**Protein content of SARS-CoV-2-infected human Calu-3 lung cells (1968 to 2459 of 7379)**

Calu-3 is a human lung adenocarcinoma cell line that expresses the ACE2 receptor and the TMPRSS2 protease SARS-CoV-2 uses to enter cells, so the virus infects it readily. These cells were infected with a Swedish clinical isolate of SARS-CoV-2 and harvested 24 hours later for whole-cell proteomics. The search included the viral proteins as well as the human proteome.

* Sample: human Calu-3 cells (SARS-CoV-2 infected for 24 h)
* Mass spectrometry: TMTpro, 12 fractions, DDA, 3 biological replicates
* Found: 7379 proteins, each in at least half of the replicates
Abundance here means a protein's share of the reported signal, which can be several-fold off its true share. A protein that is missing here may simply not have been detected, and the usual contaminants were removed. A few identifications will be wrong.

gene,amount (ppm)
CUL5,80
ACOX1,80
AGPAT5,80
COPE,80
FIP1L1,80
JPT2,80
RAB3GAP1,80
SLC1A5,80
ILK,80
OCLN,80
TSNAX,80
SEC23IP,80
NOL10,80
SGTA,80
CDK5RAP3,80
PDCD5,80
OGFR,80
GPKOW,80
CETN2,80
MMAB,79
NCOA5,79
TMA7,79
SLC4A2,79
KNOP1,79
DYNC1I2,79
NOC4L,79
SRSF10,79
PHLDA1,79
COPS5,79
PAM16,79
UFC1,79
ZMYND8,79
PLBD2,79
DOCK9,79
RBX1,79
VWA8,79
SPINT1,79
MARCKSL1,78
MRPS30,78
UBE2K,78
UBE2Z,78
SPINT2,78
MED1,78
CRKL,78
RFC1,78
TMTC3,78
DNAJC9,78
HLTF,78
EPHA2,78
NADK2,78
LCN2,78
PPP3CA,78
PPWD1,77
H3-3A,77
PARP14,77
BCL2L13,77
EBP,77
LARS2,77
CD55,77
SSR1,77
TRIP10,77
DDX55,77
SRSF5,77
SNX3,77
PPP2R2A,77
PFAS,77
GMPPB,77
SHMT1,76
NDUFAF2,76
ACTL8,76
PRP4K,76
AGFG1,76
AKAP8,76
MRPL58,76
RBM34,76
TACC1,75
MAVS,75
NOP16,75
DDX47,75
MICOS13,75
MFAP1,75
MAN2B1,75
PLOD1,75
TMEM97,75
FOXK1,75
GATAD2B,75
HSPBP1,75
XAB2,75
MYO1F,74
TXNRD2,74
PPP6R3,74
C6orf132,74
TRMT6,74
CTBP2,74
UFM1,74
SAFB2,74
EMC8,74
HPDL,73
SWAP70,73
NDUFA8,73
QKI,73
NDUFA2,73
H2BC20P,73
PPHLN1,73
NUP43,73
MRPS18A,73
APOO,73
FERMT2,73
OXSR1,73
GOLIM4,73
NIP7,72
EPDR1,72
NNMT,72
UBR5,72
JPT1,72
ROCK2,72
ATRX,72
MRPS35,72
PLEKHA5,72
COA3,72
CEP170,72
PPP1R7,72
MYEF2,72
NDUFA11,72
MRPS28,72
DDX41,72
L2HGDH,72
ARHGEF2,72
PIK3C2A,72
MVK,71
IGBP1,71
LCLAT1,71
PRKCD,71
GYG1,71
CD46,71
CARM1,71
ATP6V1B2,71
PAF1,71
SPG7,71
GNAI2,71
LRP2,71
ABCC1,71
COIL,71
RNF40,71
AGO2,71
GTF2F1,71
PEF1,71
PNKP,71
AIP,71
VAMP3,71
CHCHD2,70
AAAS,70
DHTKD1,70
OS9,70
SNX12,70
RRM2,70
TMEM63A,70
UTP6,70
ERG28,70
RAB8A,70
SNTB2,70
MCAT,70
RACGAP1,70
SYNGR2,70
PARD3,70
LYPLA1,70
GTF3C2,70
NEDD8,69
VAMP7,69
SCAMP4,69
HNMT,69
SYPL1,69
DCPS,69
ARG1,69
RAB5A,69
ERLEC1,69
TOMM7,69
AUP1,69
MTX1,69
ANAPC7,69
HBS1L,69
MRPS22,69
PTRH2,69
CMTR1,69
UACA,69
EEFSEC,69
FUCA1,68
GFUS,68
ARFGAP2,68
SETD3,68
LIMS1,68
NBN,68
PRKRA,68
ALDOC,68
MTOR,68
KLC1,68
RAB5IF,68
FMR1,68
WASHC5,68
MRPS16,68
FIS1,68
MAP2K3,68
DAP3,68
CDC27,68
SUGP2,68
ASAP2,68
EARS2,67
LMF2,67
COX6B1,67
DIMT1,67
QDPR,67
EIF2B4,67
CNOT9,67
CAMK2D,67
HOOK1,67
TMEM41B,67
EXOSC2,67
GRHPR,67
CEMIP2,67
SCPEP1,67
FDXR,67
GLRX5,67
UFSP2,67
TRRAP,67
FKBP8,67
CAPN6,67
SH3GL1,66
STXBP3,66
SHTN1,66
BLVRA,66
PACSIN3,66
UBLCP1,66
LACTB,66
BOLA2,66
SLC27A4,66
ISY1,66
MET,66
SPTBN2,66
TMX2,66
ACP6,66
SCAF11,66
CRK,66
TMF1,66
XPNPEP3,66
PEG10,66
MRPS2,66
LGMN,65
KYAT3,65
MTPN,65
LMAN2L,65
NCOR2,65
DNPEP,65
GALK1,65
ACSS2,65
PREB,65
MYADM,65
ESF1,65
LRATD2,65
RBM47,65
LPP,65
RFC5,65
SMPD4,65
POLR1E,65
TELO2,65
WFS1,65
ATP13A3,64
SRM,64
RBMXL1,64
KPNA6,64
LUZP1,64
ISCU,64
KDSR,64
HELLS,64
POLR2H,64
NIFK,64
MRPL22,64
ZNF185,64
UBFD1,64
RBM12B,64
IFIT1,64
RBBP6,64
PYM1,64
UFD1,64
ATOX1,64
WDR18,63
TEX10,63
BRD4,63
PTGR1,63
MMS19,63
ISG15,63
GAK,63
PPAT,63
HDGFL3,63
SYNJ2BP,63
VIRMA,63
LLGL2,63
SCYL1,63
WIPF2,63
ACSS1,63
XRCC4,63
EXOSC7,63
GEMIN4,63
CLDN3,63
NKRF,63
TMED3,63
ZC3H11A,62
RRP9,62
GCLC,62
FAU,62
ALG1,62
C1GALT1,62
ASCC3,62
STARD10,62
NOL9,62
CFTR,62
DCDC2,62
MUC5AC,62
SMAP,62
SF3B4,62
TIPRL,62
SCAMP3,62
S100P,62
TCAF1,62
MRPS26,62
YTHDF1,62
EIF4G3,62
STK39,62
AGPAT1,62
ATP6V1E1,62
RSU1,62
MBD3,62
NAGK,62
PEX3,62
NDUFAF4,61
KIFC1,61
PDXK,61
CHMP3,61
ATP6V1H,61
C1GALT1C1,61
CDK2,61
NUP58,61
TRIP13,61
STX5,61
TBCD,61
PPCS,61
PLK1,61
TFIP11,61
NT5E,61
COQ6,61
PPP2R1B,61
CHDH,61
DDRGK1,61
SLC4A1AP,61
EXOC4,61
CDK12,61
GTF3C5,61
ECHDC1,61
CHD1,60
ZC3H4,60
TBC1D15,60
ATL2,60
SDAD1,60
BCCIP,60
CC2D1A,60
RHOT2,60
NPC1,60
TTC1,60
SAP30BP,60
NEK7,60
NELFB,60
ABCF3,60
CERT1,60
FAM136A,60
NAE1,60
BCAT1,60
PALM2AKAP2,60
RUSF1,60
HEBP1,60
EMG1,60
MIF,60
UBL4A,60
MIA2,60
DDX20,59
PLD3,59
RTN4IP1,59
CRNKL1,59
GCDH,59
PEX14,59
VPS45,59
NDUFS8,59
NOB1,59
PTPN23,59
GOLGA5,59
GCC2,59
APLP2,59
PGAP3,59
CLNS1A,59
DUSP3,59
PRKCI,59
TRIR,58
NCAPH,58
DIABLO,58
UTP11,58
NOP53,58
DNAAF5,58
NDUFB6,58
HS2ST1,58
NDUFA13,58
TMEM106B,58
PM20D2,58
SCAMP1,58
RPS27,58
MOV10,58
FTO,58
RMDN3,58
LRRC40,58
RAB22A,58
VARS2,58
DNAJC2,58
GTPBP10,58
NUMB,58
SNX1,58
STK24,58
ARMT1,57
PNO1,57
ARFGEF1,57
EXOC7,57
UBA5,57
FAM83B,57
RAP2B,57
SLC44A2,57
FAM107B,57
MTA1,57
DOCK7,57
SH3GLB2,57
APIP,57
NDUFV2,57
FAM98B,57
LPCAT3,57
DRG2,57
NOL7,57
DERL1,57
SMARCB1,57
GLYR1,57
MBNL1,57
DAG1,57
MFN2,56
MRPL24,56
TOR1AIP2,56
SEMA7A,56
APOBEC3B,56
H2BC26,56
ALG2,56
NENF,56
SLFN5,56
DCK,56
SNF8,56
SERPINB6,56
TXNL4A,56
PRORP,56
CRYBG2,56
VEZT,56
CDK7,56
MRPL40,56
UTP25,55
ECI2,55
MCMBP,55
PRKAA1,55
GHDC,55
TXLNG,55
P3H1,55
ABHD16A,55
CHMP5,55
KNTC1,55
CCNB1,55
RAB12,55
NDUFB9,55
TNS3,55
NLE1,55
HERC4,55
PWP1,55
RRAS2,54
PTK2,54
COPS3,54
CMSS1,54
DHX8,54
BCAS2,54
EIF2B2,54
PKP4,54
TBXAS1,54
KPNA3,54
MRPL17,54